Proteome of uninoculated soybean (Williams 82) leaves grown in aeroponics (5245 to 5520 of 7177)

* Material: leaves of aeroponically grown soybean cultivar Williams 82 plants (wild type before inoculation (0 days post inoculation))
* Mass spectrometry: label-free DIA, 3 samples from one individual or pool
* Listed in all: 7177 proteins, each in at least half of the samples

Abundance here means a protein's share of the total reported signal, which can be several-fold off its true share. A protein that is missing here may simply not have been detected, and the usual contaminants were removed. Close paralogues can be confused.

* LOC100777500 Pectinesterase: 15 ppm
* CYP94D24 Cytochrome P450: 15 ppm
* LOC100791895 Aminotransferase class I/classII domain-containing protein: 15 ppm
* LOC100780688 Fibronectin type III-like domain-containing protein: 15 ppm
* LOC100801831 PsbP C-terminal domain-containing protein: 15 ppm
* NDR1a NDR1a protein: 15 ppm
* I1NFG0 AAA+ ATPase domain-containing protein: 15 ppm
* I1L9D9 USP domain-containing protein: 15 ppm
* LOC100817860 RPW8 domain-containing protein: 15 ppm
* C6T3C0 DNL-type domain-containing protein: 15 ppm
* I1KA37 VPS9 domain-containing protein: 15 ppm
* LOC100790462 Uncharacterized protein: 15 ppm
* LOC100795682 CG-1 domain-containing protein: 15 ppm
* LOC100777576 RING-type E3 ubiquitin transferase: 15 ppm
* LOC100810477 GYF domain-containing protein: 15 ppm
* A0A0R0H8W8 EF-hand domain-containing protein: 15 ppm
* I1K492 C2H2-type domain-containing protein: 15 ppm
* LOC100779312 glutamine--fructose-6-phosphate transaminase (isomerizing): 15 ppm
* LOC100791454 Leo1-like protein: 15 ppm
* GLYMA_10G128300 BZIP domain-containing protein: 15 ppm, seen in 2 of 3
* LOC100789672 N-acylneuraminate-9-phosphatase: 15 ppm
* GLYMA_04G221900 S1 motif domain-containing protein: 15 ppm
* GLYMA_04G100400 Uncharacterized protein: 15 ppm, seen in 2 of 3
* I1M749 Rho-GAP domain-containing protein: 15 ppm
* LOC100799888 non-specific serine/threonine protein kinase: 15 ppm
* LOC100806783 Uncharacterized protein: 15 ppm, seen in 2 of 3
* LOC100793426 1-(5-phosphoribosyl)-5-[(5-phosphoribosylamino)methylideneamino] imidazole-4-carboxamide isomerase, chloroplastic: 15 ppm
* A0A0R0HX26 non-specific serine/threonine protein kinase: 15 ppm
* LOC100811391 E1 ubiquitin-activating enzyme: 15 ppm
* LOC100800012 Phosphoglycerate mutase-like protein AT74H: 15 ppm
* I1JST7 Uncharacterized protein: 15 ppm
* I1MD29 PHD finger protein ALFIN-LIKE: 15 ppm
* GLYMA_05G184100 Large ribosomal subunit protein uL6 N-terminal domain-containing protein: 15 ppm
* LOC100787769 Mitochondrial-processing peptidase subunit alpha: 15 ppm, seen in 2 of 3
* A0A0R0GGA5 Ubiquitin-like domain-containing protein: 15 ppm
* LOC100814031 Peroxisomal and mitochondrial division factor 2: 15 ppm
* LOC100815749 Multiple inositol polyphosphate phosphatase 1: 15 ppm
* A0A0R0GTN8 4-hydroxy-4-methyl-2-oxoglutarate aldolase: 15 ppm
* LOC100778837 Protein kinase domain-containing protein: 15 ppm
* Glyma03g32430.5 TPR transcription factor: 15 ppm
* LOC100784314 PGR5-like protein 1A, chloroplastic: 15 ppm
* A0A0R0FEX4 Uncharacterized protein: 15 ppm
* I1JK06 Reticulon-like protein: 15 ppm
* LOC100808089 Vesicle-associated membrane protein 714: 15 ppm
* LOC100789290 Phosphoglycerate mutase family protein: 15 ppm
* LOC100796587 SUN domain-containing protein: 15 ppm
* LOC100777953 Glycosyl hydrolase family 13 catalytic domain-containing protein: 15 ppm
* GLYMA_15G238200 Annexin: 15 ppm
* GLYMA_20G171000 Uncharacterized protein: 15 ppm
* A0A0R0KDC3 Uncharacterized protein: 15 ppm
* A0A0R0EL31 Anaphase-promoting complex subunit 4 WD40 domain-containing protein: 15 ppm
* LOC100787940 Carboxypeptidase: 15 ppm
* I1JH19 Transcription initiation factor IIA subunit 2: 15 ppm
* K7KLY3 phosphomevalonate kinase: 15 ppm
* GLYMA_11G230000 Phosphoinositide phospholipase C: 15 ppm
* LOC100800039 RNA helicase: 15 ppm
* LOC100813734 PWWP domain-containing protein: 15 ppm
* LOC100785354 Micro-fibrillar-associated protein 1 C-terminal domain-containing protein: 15 ppm
* LOC100783802 Ubiquinone biosynthesis O-methyltransferase, mitochondrial: 15 ppm
* COI1 Coronatine-insensitive 1: 15 ppm
* LOC100793646 AB hydrolase-1 domain-containing protein: 15 ppm
* LOC100779945 Protein GPR107: 15 ppm
* GLYMA_06G261400 ADP-ribosyl cyclase/cyclic ADP-ribose hydrolase: 15 ppm
* LOC100818358 J domain-containing protein: 15 ppm
* LOC100814754 Uncharacterized protein: 15 ppm
* LOC100788219 J domain-containing protein: 15 ppm
* PAP Purple acid phosphatase: 15 ppm
* LOC100305453 Dhs1: 15 ppm
* LOC100810418 Uncharacterized protein: 15 ppm
* LOC100791491 Uncharacterized protein: 15 ppm
* A0A0R0GLS0 2Fe-2S ferredoxin-type domain-containing protein: 15 ppm, seen in 2 of 3
* LOC100807640 Fungal lipase-like domain-containing protein: 15 ppm
* GLYMA_07G210800 RRM domain-containing protein: 15 ppm
* LOC100783044 Vacuolar protein-sorting-associated protein 36: 15 ppm
* A0A0R0F492 UDP-arabinopyranose mutase 5: 15 ppm
* GLYMA_01G245400 UVR domain-containing protein: 15 ppm
* LOC100778549 Dethiobiotin synthase: 15 ppm
* A0A0R0F2C6 VHS domain-containing protein: 15 ppm
* LOC100790619 Glycoside hydrolase family 5 domain-containing protein: 15 ppm
* I1MTR7 DUF4005 domain-containing protein: 15 ppm
* GLYMA_01G233300 Stromal processing peptidase, chloroplastic: 15 ppm, seen in 2 of 3
* LOC100804084 Plastid lipid-associated protein/fibrillin conserved domain-containing protein: 15 ppm
* C6SXC9 Prefoldin subunit 4: 15 ppm
* GLYMA_08G060800 Receptor-like serine/threonine-protein kinase: 15 ppm
* LOC100805278 Uncharacterized protein: 15 ppm
* A0A0R0K9N2 Protein KAKU4: 15 ppm
* LOC100798148 Glycosyltransferase: 15 ppm
* LOC100791121 Beta-glucosidase: 15 ppm
* GLYMA_19G145500 TBCC domain-containing protein 1: 15 ppm
* A0A0R0F413 Uncharacterized protein: 15 ppm
* LOC100818243 RING-type domain-containing protein: 15 ppm
* LOC100776047 PsbP C-terminal domain-containing protein: 15 ppm
* LOC100796282 Isochorismatase-like domain-containing protein: 15 ppm
* LOC100800199 Alpha/beta hydrolase fold-3 domain-containing protein: 15 ppm
* GLYMA_19G111600 Tr-type G domain-containing protein: 15 ppm
* GLYMA_07G009000 Metallo-beta-lactamase domain-containing protein: 15 ppm
* LOC100301881 monodehydroascorbate reductase (NADH): 15 ppm
* A0A0R0G016 Transcription initiation factor IIF subunit alpha: 15 ppm
* GLYMA_05G222300 cytidine deaminase: 15 ppm
* LOC100805255 T-complex protein 1 subunit alpha: 15 ppm
* MLO MLO-like protein: 15 ppm
* LOC100780154 Uncharacterized protein: 15 ppm
* LOC100809918 RNA helicase: 15 ppm
* CRK41 Cysteine-rich receptor-like protein kinase 2: 15 ppm
* PT7 Phosphate transporter 7: 15 ppm
* LOC100783508 Cell division cycle protein 48 homolog: 15 ppm
* I1JYX3 Ribosome maturation factor RimP N-terminal domain-containing protein: 15 ppm
* A0A0R0FHX9 THO complex subunit 5B: 15 ppm
* A0A0R0K908 HMG box domain-containing protein: 15 ppm
* LOC100779224 glucan endo-1,3-beta-D-glucosidase: 15 ppm
* LOC100787083 EF-hand domain-containing protein: 15 ppm
* A0A0R0ECZ6 Methyltransferase type 11 domain-containing protein: 15 ppm, seen in 2 of 3
* LOC100815268 beta-glucosidase: 15 ppm
* C6T3X1 AAA+ ATPase domain-containing protein: 15 ppm
* LOC100783000 Uncharacterized protein: 15 ppm
* A0A368UIE5 N-acetyltransferase domain-containing protein: 15 ppm
* LOC100777579 ACB domain-containing protein: 15 ppm
* LOC100779559 Ultraviolet-B receptor UVR8-like: 15 ppm
* I1M8R0 Isoaspartyl peptidase/L-asparaginase 2: 15 ppm
* I1MNK8 Aminotransferase class V domain-containing protein: 15 ppm
* GLYMA_19G079000 Methyltransferase type 11 domain-containing protein: 15 ppm
* LOC100818134 Ribosomal RNA-processing protein 42: 15 ppm
* LOC100806656 AAA+ ATPase domain-containing protein: 15 ppm
* LOC100816589 Protein CROWDED NUCLEI 2: 15 ppm
* LOC100794097 RRM domain-containing protein: 15 ppm
* LOC100796620 IST1-like protein: 15 ppm
* LOC100810223 Protein FAR1-RELATED SEQUENCE: 15 ppm
* LOC100801616 Pentacotripeptide-repeat region of PRORP domain-containing protein: 15 ppm
* LOC100819882 Protein kinase domain-containing protein: 15 ppm
* LOC100792624 Transducin beta-like protein 2: 15 ppm
* GLYMA_05G045000 ABC1 atypical kinase-like domain-containing protein: 15 ppm
* GLYMA_05G245600 EF-hand domain-containing protein: 15 ppm
* LOC100809730 Beta-adaptin-like protein: 15 ppm
* LOC100500122 Reticulon-like protein: 15 ppm
* LOC100783946 Methyltransferase: 15 ppm, seen in 2 of 3
* LOC100816391 RRM domain-containing protein: 15 ppm
* LOC100789864 FAD dependent oxidoreductase domain-containing protein: 15 ppm
* A0A0R4J3X2 YTH domain-containing family protein: 14 ppm
* GLYMA_10G200800 Geraniol 8-hydroxylase: 14 ppm, seen in 2 of 3
* I1NHA9 Mitochondrial transcription termination factor family protein: 14 ppm
* GLYMA_04G022900 GDSL esterase/lipase EXL3: 14 ppm
* LOC100814812 Proteasome activator subunit 4: 14 ppm
* LOC100813980 FAD/NAD(P)-binding domain-containing protein: 14 ppm
* I1K9A6 E2 ubiquitin-conjugating enzyme: 14 ppm
* LOC100803958 EGF-like domain-containing protein: 14 ppm
* C6SV59 Uncharacterized protein: 14 ppm
* GLYMA_16G143300 SCP domain-containing protein: 14 ppm
* K7M5U1 GH10 domain-containing protein: 14 ppm
* LOC100305447 Disease resistance protein/LRR protein-related protein: 14 ppm
* LOC100808349 AAA+ ATPase domain-containing protein: 14 ppm
* LOC100779393 Endonuclease/exonuclease/phosphatase domain-containing protein: 14 ppm
* LOC100795443 TPM domain-containing protein: 14 ppm
* GLYMA_02G082800 BZIP domain-containing protein: 14 ppm
* LOC100788519 N6-adenosine-methyltransferase MT-A70-like: 14 ppm
* LOC100812369 Xaa-Pro dipeptidyl-peptidase-like domain-containing protein: 14 ppm
* A0A368UGX7 K Homology domain-containing protein: 14 ppm
* A0A0R0J0I8 RCK N-terminal domain-containing protein: 14 ppm
* GLYMA_08G238600 J domain-containing protein: 14 ppm
* LOC100789058 Serine/threonine-protein phosphatase 2A 55 kDa regulatory subunit B: 14 ppm
* A0A0R0HHA4 Thioredoxin domain-containing protein: 14 ppm
* GLYMA_09G032900 Uncharacterized protein: 14 ppm
* A0A0R0HZW6 ABC transporter domain-containing protein: 14 ppm
* Prx2b Peroxidase: 14 ppm
* GLYMA_09G018500 Endoglucanase: 14 ppm
* LOC100783191 Tr-type G domain-containing protein: 14 ppm
* LOC100781580 Pantothenate kinase 2: 14 ppm
* LOC100789782 Peroxidase: 14 ppm
* LOC100818493 BolA-like protein: 14 ppm
* C6SW39 DNA-directed RNA polymerase RBP11-like dimerisation domain-containing protein: 14 ppm
* ACCB-1 Biotin carboxyl carrier protein of acetyl-CoA carboxylase, chloroplastic: 14 ppm, seen in 2 of 3
* LOC100787097 aspartate carbamoyltransferase: 14 ppm
* LOC100810720 UDP glucuronic acid:beta-amyrin glucuronosyltransferase: 14 ppm
* LOC100786134 K Homology domain-containing protein: 14 ppm
* LOC100802215 Glycosyltransferase: 14 ppm
* GLYMA_14G207800 Deoxyuridine 5'-triphosphate nucleotidohydrolase: 14 ppm
* LOC100810722 ATP-dependent helicase/deoxyribonuclease subunit B: 14 ppm
* LOC100780351 CobW C-terminal domain-containing protein: 14 ppm
* GLYMA_07G084300 cyclin-dependent kinase: 14 ppm
* GLYMA_05G219800 Trehalase: 14 ppm
* A0A0R0GZY8 WEB family protein: 14 ppm
* LOC100796190 Phospholipase/carboxylesterase/thioesterase domain-containing protein: 14 ppm
* LOC100805984 AMP-activated protein kinase glycogen-binding domain-containing protein: 14 ppm
* GLYMA_10G214000 Ureidoglycolate hydrolase: 14 ppm
* LOC100806353 Conserved oligomeric Golgi complex subunit 5: 14 ppm
* GLYMA_03G121100 4-alpha-glucanotransferase: 14 ppm
* LOC100779153 Ketoreductase domain-containing protein: 14 ppm
* A0A0R0H342 NOT2/NOT3/NOT5 C-terminal domain-containing protein: 14 ppm
* LOC100796647 Protein kinase domain-containing protein: 14 ppm
* I1JUR9 Signal peptide peptidase: 14 ppm
* LOC547656 t-SNARE coiled-coil homology domain-containing protein: 14 ppm
* LOC100807734 Endoplasmic reticulum vesicle transporter C-terminal domain-containing protein: 14 ppm
* A0A0R4J442 Uncharacterized protein: 14 ppm
* LOC100818210 FAD/NAD(P)-binding domain-containing protein: 14 ppm
* GLYMA_19G027200 U-box domain-containing protein: 14 ppm
* LOC100816038 argininosuccinate synthase: 14 ppm
* I1NA32 Uncharacterized protein: 14 ppm
* I1JRB6 RNA helicase: 14 ppm
* I1MRW9 ABC transporter domain-containing protein: 14 ppm
* GLYMA_16G214800 TIR domain-containing protein: 14 ppm
* LOC100527836 Prefoldin subunit 3: 14 ppm
* LOC100800000 Transmembrane protein: 14 ppm
* LOC100814941 glycerophosphodiester phosphodiesterase: 14 ppm
* GLYMA_02G007700 Protein translocase subunit SecA: 14 ppm
* LOC100778421 Saposin B-type domain-containing protein: 14 ppm
* GLYMA_19G236500 Signal peptidase complex subunit 3: 14 ppm
* GLYMA_07G252600 1-deoxy-D-xylulose-5-phosphate synthase: 14 ppm
* C6TNE5 Ubiquitin receptor RAD23: 14 ppm
* LOC100500145 Ribosome biogenesis regulatory protein: 14 ppm
* LOC100816190 Pectinesterase: 14 ppm
* LOC100804062 NEDD8 ultimate buster 1: 14 ppm
* A0A0R0ENJ6 RRM domain-containing protein: 14 ppm
* A0A0R0F7K4 Serine/threonine-protein phosphatase 4 regulatory subunit 3-like central domain-containing protein: 14 ppm
* GLYMA_08G178900 CG-1 domain-containing protein: 14 ppm
* GLYMA_09G095400 Peptidyl-prolyl cis-trans isomerase: 14 ppm
* A0A0R0IDQ9 Large ribosomal subunit protein uL22m: 14 ppm
* GLYMA_06G284800 Aminotransferase-like plant mobile domain-containing protein: 14 ppm
* A0A0R0H1V0 Beta-glucosidase: 14 ppm
* LOC100793403 Pectin acetylesterase: 14 ppm
* A0A0R0F7N6 Flowering time control protein FCA: 14 ppm
* LOC100816311 AB hydrolase-1 domain-containing protein: 14 ppm
* GLYMA_18G072400 Uncharacterized protein: 14 ppm
* LOC100819950 Uncharacterized protein: 14 ppm
* GLYMA_15G276800 Mandelate racemase/muconate lactonizing enzyme C-terminal domain-containing protein: 14 ppm
* K7MWB6 tRNA (guanine(26)-N(2))-dimethyltransferase: 14 ppm
* LOC100789079 Protein kinase domain-containing protein: 14 ppm
* LOC100784945 Homeobox domain-containing protein: 14 ppm
* I1J6S1 DFDF domain-containing protein: 14 ppm
* GLYMA_04G215400 TLDc domain-containing protein: 14 ppm
* C6T2G3 GOLD domain-containing protein: 14 ppm
* A0A0R0EHC6 3-dehydroquinate synthase: 14 ppm
* LOC100804994 FAD-binding FR-type domain-containing protein: 14 ppm
* LOC100781857 Protein kinase domain-containing protein: 14 ppm, seen in 2 of 3
* LOC100810326 Uncharacterized protein: 14 ppm
* A0A0R0IR68 Uncharacterized protein: 14 ppm
* A0A0R0EQ48 Ubiquitin carboxyl-terminal hydrolase: 14 ppm
* LOC100786530 Flavin-containing monooxygenase: 14 ppm
* A0A0R0J415 RNA helicase: 14 ppm
* LOC102661592 Subtilisin-like protease: 14 ppm
* LOC100814765 RRM domain-containing protein: 14 ppm
* LOC100499877 Single-stranded DNA binding protein Ssb-like OB fold domain-containing protein: 14 ppm
* A0A0R0EF73 Protein MON2 homolog: 14 ppm
* GLYMA_05G044000 Pectate lyase: 14 ppm
* I1LIK7 biotin synthase: 14 ppm
* LOC100776903 Aspartyl aminopeptidase: 14 ppm
* LOC100811438 Serine/threonine protein phosphatase 2A regulatory subunit: 14 ppm
* LOC100811387 RRM domain-containing protein: 14 ppm
* A0A368UHG3 PUM-HD domain-containing protein: 14 ppm
* LOC100795772 Importin N-terminal domain-containing protein: 14 ppm
* LOC100801039 Uncharacterized protein: 14 ppm
* LOC100782618 Myosin motor domain-containing protein: 14 ppm
* GLYMA_04G060300 protein-serine/threonine phosphatase: 14 ppm
* LOC100791520 Glabrous enhancer-binding protein-like DBD domain-containing protein: 14 ppm
* A0A0R0IY56 Ubiquitin-specific protease family C19-related protein: 14 ppm
* LOC100806229 Uncharacterized protein: 14 ppm
* I1K9W1 JmjC domain-containing protein: 14 ppm
* LOC100805709 RNA helicase: 14 ppm
* LOC100796650 Lon protease homolog 2, peroxisomal: 14 ppm
* LOC100791074 Tyrosine decarboxylase: 14 ppm
* LOC100789982 Lon protease homolog 2, peroxisomal: 14 ppm
* LOC100780239 SEC7 domain-containing protein: 14 ppm
* GLYMA_17G027700 Uncharacterized protein: 14 ppm
* LOC547973 HMA domain-containing protein: 14 ppm
* GLYMA_18G041900 Nicastrin: 14 ppm
* LOC100775898 Pectinesterase: 14 ppm
* LOC100170753 Peroxisomal 3-hydroxyacyl-CoA dehydrogenase-like protein: 14 ppm
* LOC100780405 Glycosyl hydrolase family 13 catalytic domain-containing protein: 14 ppm
* LOC100802120 Ubiquitin carboxyl-terminal hydrolase: 14 ppm
* C6SXZ5 Uncharacterized protein: 14 ppm
* LOC100793000 EF-hand domain-containing protein: 14 ppm
* LOC100801060 Major facilitator superfamily (MFS) profile domain-containing protein: 14 ppm
* LOC100796552 glucan endo-1,3-beta-D-glucosidase: 14 ppm
* LOC100790504 Kinesin motor domain-containing protein: 14 ppm, seen in 2 of 3
* GSTU21 Glutathione S-transferase: 14 ppm
* LOC100789352 TF-B3 domain-containing protein: 14 ppm
* LOC100796730 PARP-type domain-containing protein: 14 ppm
* LOC100807680 Carboxypeptidase: 14 ppm